Protein content of extracellular vesicles released by naive human T cells (1 to 277 of 555)

Extracellular vesicles were collected from cultures of naive, non-activated human T cells and their proteins profiled by label-free mass spectrometry. In the study they serve as the resting counterpart to vesicles from activated T cells, which are proposed to carry genomic DNA and granzyme B into recipient cells and boost antigen presentation. Small vesicles such as exosomes carry cytoskeletal, chaperone and membrane-trafficking proteins from their parent cell.

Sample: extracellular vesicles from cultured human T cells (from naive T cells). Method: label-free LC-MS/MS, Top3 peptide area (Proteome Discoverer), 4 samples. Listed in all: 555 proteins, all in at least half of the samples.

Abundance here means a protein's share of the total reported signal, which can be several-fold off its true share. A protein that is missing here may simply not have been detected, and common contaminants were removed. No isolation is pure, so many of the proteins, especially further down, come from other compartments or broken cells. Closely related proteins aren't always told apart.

1. H2BC4, Histone H2B type 1-C/E/F/G/I | 8.4%
2. H3C15, Histone H3.2 | 8.1%
3. H2BC26, Histone H2B type 3-B | 7.9%
4. H4C1, Histone H4 | 5.8%
5. H3-2, H3.2 histone (putative) | 4.9%
6. ACTB, Actin, cytoplasmic 1 | 4.2%
7. ACTG1, Actin, cytoplasmic 2, N-terminally processed | 4%
8. H2AC20, Histone H2A type 2-C | 3.2%
9. H2AC4, Histone H2A type 1-B/E | 2.9%
10. H1-5, Histone H1.5 | 2.9%
11. H2AX, Histone H2AX | 2.7%
12. H2AZ1, Histone H2A.Z | 2.5%
13. H1-4, Histone H1.4 | 2.5%
14. H1-2, Histone H1.2 | 2.4%
15. H1-1, Histone H1.1 | 2.3%
16. GSN, Gelsolin | 2.1%
17. H2AC21, Histone H2A type 2-B | 1.7%
18. GAPDH, Glyceraldehyde-3-phosphate dehydrogenase | 0.68%
19. HSP90AA1, Heat shock protein HSP 90-alpha | 0.6%
20. ENO1, Alpha-enolase | 0.6%
21. HSP90AB1, Heat shock protein HSP 90-beta | 0.59%
22. EEF1A1, Elongation factor 1-alpha | 0.58%
23. STAM, Signal transducing adapter molecule 1 | 0.52%, seen in 3 of 4
24. AHCY, Adenosylhomocysteinase | 0.47%
25. TUBA1A, Tubulin alpha-1A chain | 0.47%
26. TUBA4A, Tubulin alpha-4A chain | 0.44%
27. UBC, Polyubiquitin-C | 0.44%
28. RPS27A, Ubiquitin-ribosomal protein eS31 fusion protein | 0.44%
29. HSPA8, Heat shock cognate 71 kDa protein | 0.39%
30. TUBB, Tubulin beta chain | 0.39%
31. TUBB4B, Tubulin beta-4B chain | 0.39%
32. TUBB2A, Tubulin beta-2A chain | 0.39%
33. AHCYL1, S-adenosylhomocysteine hydrolase-like protein 1 | 0.38%
34. HSP90AA2P, Heat shock protein HSP 90-alpha A2 | 0.38%
35. HSP90AB4P, Putative heat shock protein HSP 90-beta 4 | 0.37%
36. CORO1A, Coronin-1A | 0.33%
37. RAP1B, Ras-related protein Rap-1b | 0.33%
38. PKM, Pyruvate kinase PKM | 0.33%
39. CFL1, Cofilin-1 | 0.32%
40. HSPA1A, Heat shock 70 kDa protein 1A/1B | 0.32%
41. HSP90AA4P, Putative heat shock protein HSP 90-alpha A4 | 0.32%
42. TLN1, Talin-1 | 0.28%
43. RAP1A, Ras-related protein Rap-1A | 0.26%
44. PFN1, Profilin-1 | 0.26%
45. EZR, Ezrin | 0.25%
46. MACROH2A1, Core histone macro-H2A.1 | 0.22%
47. MSN, Moesin | 0.2%
48. HSPA5, Endoplasmic reticulum chaperone BiP | 0.2%
49. PGK1, Phosphoglycerate kinase 1 | 0.19%
50. RDX, Radixin | 0.19%
51. TUBAL3, Tubulin alpha chain-like 3 | 0.19%
52. MACROH2A2, Histone H2A | 0.18%
53. PPIA, Peptidyl-prolyl cis-trans isomerase A | 0.18%
54. CLIC1, Chloride intracellular channel protein 1 | 0.17%
55. ANXA6, Annexin A6 | 0.17%
56. FBLN1, Fibulin 1 | 0.17%, seen in 3 of 4
57. MVP, Major vault protein | 0.17%
58. YWHAZ, 14-3-3 protein zeta/delta | 0.16%
59. RAN, GTP-binding nuclear protein Ran | 0.16%
60. ENO3, Beta-enolase | 0.15%
61. FLNA, Filamin-A | 0.15%
62. CAP1, Adenylyl cyclase-associated protein 1 | 0.14%
63. HSP90B1, Endoplasmin | 0.13%
64. MYH9, Myosin-9 | 0.13%
65. FTH1, Ferritin heavy chain | 0.13%
66. GDI2, Rab GDP dissociation inhibitor beta | 0.12%
67. TPI1, Triosephosphate isomerase | 0.12%
68. AKR1A1, Aldo-keto reductase family 1 member A1 | 0.11%, seen in 3 of 4
69. HLA-A, HLA class I histocompatibility antigen, A alpha chain | 0.11%
70. RPL14, 60S ribosomal protein L14 | 0.11%, seen in 3 of 4
71. YWHAE, 14-3-3 protein epsilon | 0.11%
72. FLNB, Filamin-B | 0.11%
73. WDR1, WD repeat-containing protein 1 | 0.11%
74. BANF1, Barrier-to-autointegration factor | 0.11%
75. CP, Ceruloplasmin | 0.097%
76. RAC2, Ras-related C3 botulinum toxin substrate 2 | 0.096%
77. YWHAQ, 14-3-3 protein theta | 0.096%
78. YWHAH, 14-3-3 protein eta | 0.096%
79. EEF2, Elongation factor 2 | 0.093%
80. TMSB4X, Thymosin beta-4 | 0.092%, seen in 2 of 4
81. LDHB, L-lactate dehydrogenase B chain | 0.092%
82. ILK, Scaffold protein ILK | 0.091%
83. GPX3, Glutathione peroxidase 3 | 0.091%
84. B4GAT1, Beta-1,4-glucuronyltransferase 1 | 0.09%, seen in 3 of 4
85. PTPRC, Protein tyrosine phosphatase, receptor type, C | 0.088%
86. AKR1B10, Aldo-keto reductase family 1 member B10 | 0.087%, seen in 3 of 4
87. LDHA, L-lactate dehydrogenase A chain | 0.087%
88. HLA-B, HLA class I histocompatibility antigen, B alpha chain | 0.086%, seen in 3 of 4
89. YWHAG, 14-3-3 protein gamma | 0.084%
90. GDI1, Rab GDP dissociation inhibitor alpha | 0.084%
91. ANXA11, Annexin A11 | 0.084%
92. MYH14, Myosin-14 | 0.084%
93. ALDH9A1, 4-trimethylaminobutyraldehyde dehydrogenase | 0.082%
94. GNB1, Guanine nucleotide-binding protein G(I)/G(S)/G(T) subunit beta-1 | 0.081%
95. PYGL, Glycogen phosphorylase, liver form | 0.079%
96. ACTR2, Actin-related protein 2 | 0.079%
97. GALK1, Galactokinase | 0.077%
98. GSTP1, Glutathione S-transferase P | 0.074%
99. GNB2, Guanine nucleotide-binding protein G(I)/G(S)/G(T) subunit beta-2 | 0.071%
100. ARHGDIB, Rho GDP-dissociation inhibitor 2 | 0.071%, seen in 3 of 4
101. TAGLN2, Transgelin-2 | 0.07%
102. ITGB2, Integrin beta | 0.068%, seen in 3 of 4
103. HLA-H, Putative HLA class I histocompatibility antigen, alpha chain H | 0.068%
104. CAPZA1, F-actin-capping protein subunit alpha-1 | 0.068%
105. FERMT3, Fermitin family homolog 3 | 0.067%
106. ALDH1L1, Cytosolic 10-formyltetrahydrofolate dehydrogenase | 0.066%, seen in 3 of 4
107. CD53, Leukocyte surface antigen CD53 | 0.065%, seen in 3 of 4
108. PGD, 6-phosphogluconate dehydrogenase, decarboxylating | 0.065%
109. RAB35, Ras-related protein Rab-35 | 0.063%
110. MYL6, Myosin light polypeptide 6 | 0.062%
111. ANXA2, Annexin A2 | 0.061%
112. ASS1, Argininosuccinate synthase | 0.061%, seen in 2 of 4
113. ACTR3, Actin-related protein 3 | 0.059%
114. HLA-C, HLA class I histocompatibility antigen, C alpha chain | 0.059%
115. CDC42, Cell division control protein 42 homolog | 0.058%
116. RAB1A, Ras-related protein Rab-1A | 0.058%
117. RAB10, Ras-related protein Rab-10 | 0.058%
118. RAB8A, Ras-related protein Rab-8A | 0.058%
119. RAB8B, Ras-related protein Rab-8B | 0.058%
120. RAB1B, Ras-related protein Rab-1B | 0.058%
121. EHD1, EH domain-containing protein 1 | 0.058%
122. GSTA1, Glutathione S-transferase A1 | 0.056%, seen in 3 of 4
123. EEF1G, Elongation factor 1-gamma | 0.054%
124. HLA-E, HLA class I histocompatibility antigen, alpha chain E | 0.052%, seen in 3 of 4
125. PEPD, Xaa-Pro dipeptidase | 0.051%, seen in 3 of 4
126. HLA-F, HLA class I histocompatibility antigen, alpha chain F | 0.051%, seen in 3 of 4
127. RPL15, Large ribosomal subunit protein eL15 | 0.051%
128. CALR, Calreticulin | 0.05%
129. CNDP2, Cytosolic non-specific dipeptidase | 0.05%
130. ARPC4, Actin-related protein 2/3 complex subunit 4 | 0.049%
131. NUTF2, Nuclear transport factor 2 | 0.049%
132. CALM1, Calmodulin | 0.047%
133. GNAI3, Guanine nucleotide-binding protein G(i) subunit alpha-3 | 0.047%
134. PHGDH, D-3-phosphoglycerate dehydrogenase | 0.047%, seen in 3 of 4
135. PKLR, Pyruvate kinase PKLR | 0.047%, seen in 2 of 4
136. CD44, CD44 antigen | 0.047%
137. ALDOA, Fructose-bisphosphate aldolase A | 0.047%
138. CCT2, T-complex protein 1 subunit beta | 0.047%
139. PYGB, Glycogen phosphorylase, brain form | 0.046%
140. GPI, Glucose-6-phosphate isomerase | 0.046%
141. EHD3, EH domain-containing protein 3 | 0.046%
142. ACO1, Cytoplasmic aconitate hydratase | 0.046%
143. RAC1, Ras-related C3 botulinum toxin substrate 1 | 0.046%
144. SUB1, Activated RNA polymerase II transcriptional coactivator p15 | 0.045%, seen in 3 of 4
145. EIF4A2, Eukaryotic initiation factor 4A-II | 0.045%
146. EIF4A1, Eukaryotic initiation factor 4A-I | 0.045%
147. TALDO1, Transaldolase | 0.044%, seen in 3 of 4
148. LCP1, Plastin-2 | 0.043%
149. CAPZA2, F-actin-capping protein subunit alpha-2 | 0.042%
150. RPS16, Small ribosomal subunit protein uS9 | 0.042%
151. UBA1, Ubiquitin-like modifier-activating enzyme 1 | 0.042%
152. HNRNPK, Heterogeneous nuclear ribonucleoprotein K | 0.042%
153. CLTC, Clathrin heavy chain 1 | 0.042%
154. RPL18, 60S ribosomal protein L18 | 0.041%
155. ATIC, Bifunctional purine biosynthesis protein ATIC | 0.04%
156. GNAI2, Guanine nucleotide-binding protein G(i) subunit alpha-2 | 0.039%
157. RPS2, Small ribosomal subunit protein uS5 | 0.039%
158. RAB13, Ras-related protein Rab-13 | 0.039%
159. ARF1, ADP-ribosylation factor 1 | 0.039%
160. HSPA13, Heat shock 70 kDa protein 13 | 0.038%, seen in 3 of 4
161. EHD4, EH domain-containing protein 4 | 0.038%
162. UGP2, UTP--glucose-1-phosphate uridylyltransferase | 0.038%, seen in 3 of 4
163. MTHFD1, C-1-tetrahydrofolate synthase, cytoplasmic | 0.038%
164. S100A4, Protein S100-A4 | 0.038%
165. PGAM1, Phosphoglycerate mutase 1 | 0.036%
166. ALDOC, Fructose-bisphosphate aldolase C | 0.036%
167. PGM1, Phosphoglucomutase-1 | 0.035%
168. TAGLN3, Transgelin-3 | 0.035%, seen in 3 of 4
169. CCT8, T-complex protein 1 subunit theta | 0.035%
170. CAT, Catalase | 0.035%, seen in 3 of 4
171. MAT1A, S-adenosylmethionine synthase isoform type-1 | 0.034%, seen in 2 of 4
172. ACLY, ATP-citrate synthase | 0.034%
173. PRDX6, Peroxiredoxin-6 | 0.034%
174. RPL17, 60S ribosomal protein L17 | 0.034%
175. THBS3, THBS3 protein | 0.033%, seen in 3 of 4
176. CCT4, T-complex protein 1 subunit delta | 0.033%
177. RAB11B, Ras-related protein Rab-11B | 0.032%
178. ADH5, Alcohol dehydrogenase class-3 | 0.032%
179. PDIA3, Protein disulfide-isomerase A3 | 0.031%
180. ITGB7, Integrin beta | 0.031%, seen in 3 of 4
181. RPS8, Small ribosomal subunit protein eS8 | 0.03%
182. C1QTNF3, Complement C1q tumor necrosis factor-related protein 3 | 0.03%
183. SEPT6, Septin 6 | 0.029%
184. SEPT11, Septin 11, isoform CRA_b | 0.029%
185. ARPC3, Actin-related protein 2/3 complex subunit 3 | 0.029%, seen in 3 of 4
186. RPL3, Large ribosomal subunit protein uL3 | 0.029%
187. MAPRE2, Microtubule-associated protein RP/EB family member 2 | 0.029%
188. AKR1B1, Aldo-keto reductase family 1 member B1 | 0.029%, seen in 3 of 4
189. COTL1, Coactosin-like protein | 0.028%, seen in 2 of 4
190. PPP2R1A, Serine/threonine-protein phosphatase 2A 65 kDa regulatory subunit A alpha isoform | 0.028%
191. S100A11, Protein S100-A11 | 0.028%
192. ARPC5, Actin-related protein 2/3 complex subunit 5 | 0.028%
193. RAB7A, Ras-related protein Rab-7a | 0.028%
194. RAB43, Ras-related protein Rab-43 | 0.028%, seen in 2 of 4
195. RAB33B, Ras-related protein Rab-33B | 0.028%, seen in 2 of 4
196. RAB6A, Ras-related protein Rab-6A | 0.028%, seen in 2 of 4
197. APRT, Adenine phosphoribosyltransferase | 0.027%, seen in 3 of 4
198. HNRNPA2B1, Heterogeneous nuclear ribonucleoproteins A2/B1 | 0.027%
199. MPO, Myeloperoxidase | 0.027%, seen in 2 of 4
200. PSAT1, Phosphoserine aminotransferase | 0.026%, seen in 2 of 4
201. IQGAP1, Ras GTPase-activating-like protein IQGAP1 | 0.026%
202. PARVB, Beta-parvin | 0.025%, seen in 3 of 4
203. PDCD6IP, Programmed cell death 6-interacting protein | 0.025%
204. CCT7, T-complex protein 1 subunit eta | 0.025%, seen in 3 of 4
205. TCP1, T-complex protein 1 subunit alpha | 0.025%
206. EXT1, Exostosin-1 | 0.024%
207. EIF5A, Eukaryotic translation initiation factor 5A | 0.024%
208. ARPC2, Actin-related protein 2/3 complex subunit 2 | 0.024%, seen in 2 of 4
209. CAPZB, F-actin-capping protein subunit beta | 0.024%, seen in 3 of 4
210. LIMS1, LIM and senescent cell antigen-like-containing domain protein 1 | 0.024%, seen in 2 of 4
211. CLTCL1, Clathrin heavy chain 2 | 0.023%, seen in 3 of 4
212. RPS23, Small ribosomal subunit protein uS12 | 0.023%
213. FCN1, Ficolin-1 | 0.023%, seen in 2 of 4
214. CCT3, T-complex protein 1 subunit gamma | 0.023%, seen in 3 of 4
215. NHERF1, Na(+)/H(+) exchange regulatory cofactor NHE-RF1 | 0.023%, seen in 3 of 4
216. OMD, Osteomodulin | 0.023%, seen in 2 of 4
217. EML2, Echinoderm microtubule-associated protein-like 2 | 0.023%, seen in 3 of 4
218. HP1BP3, Heterochromatin protein 1-binding protein 3 | 0.022%
219. HPD, 4-hydroxyphenylpyruvate dioxygenase | 0.022%, seen in 2 of 4
220. SEPT7, Septin-7 | 0.022%
221. RPS26, Small ribosomal subunit protein eS26 | 0.021%
222. CCT5, T-complex protein 1 subunit epsilon | 0.021%
223. RPS3A, Small ribosomal subunit protein eS1 | 0.021%, seen in 3 of 4
224. CD247, T-cell surface glycoprotein CD3 zeta chain | 0.021%, seen in 2 of 4
225. B2M, Beta-2-microglobulin | 0.021%, seen in 2 of 4
226. VIM, Vimentin | 0.02%, seen in 2 of 4
227. NPM1, Nucleophosmin | 0.02%, seen in 3 of 4
228. CLIC4, Chloride intracellular channel protein 4 | 0.02%, seen in 3 of 4
229. ARF4, ADP-ribosylation factor 4 | 0.02%, seen in 3 of 4
230. GLOD4, Glyoxalase domain-containing protein 4 | 0.02%, seen in 2 of 4
231. CORO1C, Coronin-1C | 0.02%
232. VCP, Transitional endoplasmic reticulum ATPase | 0.019%, seen in 2 of 4
233. PSMD14, 26S proteasome non-ATPase regulatory subunit 14 | 0.019%, seen in 3 of 4
234. PTGES3, Prostaglandin E synthase 3 | 0.019%, seen in 3 of 4
235. ANXA5, Annexin A5 | 0.019%, seen in 3 of 4
236. CBR1, Carbonyl reductase [NADPH] 1 | 0.019%, seen in 3 of 4
237. PSMC5, 26S proteasome regulatory subunit 8 | 0.019%
238. POSTN, Periostin | 0.019%, seen in 3 of 4
239. ANGPTL3, Angiopoietin-related protein 3 | 0.018%, seen in 3 of 4
240. ENO2, Gamma-enolase | 0.018%
241. HMGB1, High mobility group protein B1 | 0.018%, seen in 2 of 4
242. MIF, Macrophage migration inhibitory factor | 0.018%, seen in 2 of 4
243. SDCBP, Syntenin-1 | 0.018%, seen in 2 of 4
244. SERPINH1, Serpin H1 | 0.018%, seen in 3 of 4
245. RPL6, Large ribosomal subunit protein eL6 | 0.018%, seen in 3 of 4
246. PFKL, ATP-dependent 6-phosphofructokinase, liver type | 0.017%, seen in 3 of 4
247. PPP1CA, Serine/threonine-protein phosphatase PP1-alpha catalytic subunit | 0.017%, seen in 3 of 4
248. ANP32E, Acidic leucine-rich nuclear phosphoprotein 32 family member E | 0.017%, seen in 3 of 4
249. EEF1B2, Elongation factor 1-beta | 0.017%, seen in 3 of 4
250. XRCC6, X-ray repair cross-complementing protein 6 | 0.017%, seen in 2 of 4
251. ARPC1B, Actin-related protein 2/3 complex subunit 1B | 0.017%, seen in 2 of 4
252. ACTN1, Alpha-actinin-1 | 0.017%, seen in 3 of 4
253. DSTN, Destrin | 0.017%, seen in 3 of 4
254. ANXA1, Annexin A1 | 0.017%
255. COL6A2, Collagen alpha-2(VI) chain | 0.016%, seen in 2 of 4
256. CTSC, Dipeptidyl peptidase 1 | 0.016%, seen in 2 of 4
257. QDPR, Dihydropteridine reductase | 0.016%, seen in 3 of 4
258. ITGAL, Integrin alpha-L | 0.016%, seen in 2 of 4
259. PRDX1, Peroxiredoxin-1 | 0.015%
260. RPL19, Ribosomal protein L19 | 0.015%, seen in 3 of 4
261. RPL27A, 60S ribosomal protein L27a | 0.015%, seen in 2 of 4
262. ANXA7, Annexin A7 | 0.015%, seen in 3 of 4
263. IDH1, Isocitrate dehydrogenase [NADP] cytoplasmic | 0.015%, seen in 3 of 4
264. RPL13, Large ribosomal subunit protein eL13 | 0.015%
265. PSMD11, 26S proteasome non-ATPase regulatory subunit 11 | 0.015%, seen in 3 of 4
266. CCT6A, T-complex protein 1 subunit zeta | 0.014%, seen in 2 of 4
267. EPX, Eosinophil peroxidase | 0.014%, seen in 2 of 4
268. CD47, Leukocyte surface antigen CD47 | 0.014%, seen in 2 of 4
269. RAB3D, Ras-related protein Rab-3D | 0.014%, seen in 2 of 4
270. RPSA, 40S ribosomal protein SA | 0.014%, seen in 3 of 4
271. ICAM3, Intercellular adhesion molecule 3 | 0.014%, seen in 2 of 4
272. SRI, Sorcin | 0.014%, seen in 3 of 4
273. PCBP1, Poly(rC)-binding protein 1 | 0.014%, seen in 3 of 4
274. RPS6, Small ribosomal subunit protein eS6 | 0.014%, seen in 3 of 4
275. H1-10, Histone H1.10 | 0.014%
276. ACTN4, Actinin, alpha 4, isoform CRA_a | 0.013%, seen in 3 of 4
277. PRDX5, Peroxiredoxin-5, mitochondrial | 0.013%

Core histones (H2A, H2B, H3, H4) and linker histones H1 lead the list, in line with vesicle preparations that carry double-stranded DNA. Cytoplasmic actins, tubulins, HSP90 and HSC70 chaperones, glycolytic enzymes and the leukocyte actin-binding protein coronin-1A make up much of the rest, a typical small-vesicle cargo. Vesicle isolates from culture medium can co-purify medium-derived proteins, so some extracellular entries such as gelsolin may not come from the T cells themselves. Values are each protein's share of the total protein signal in the sample, not absolute amounts.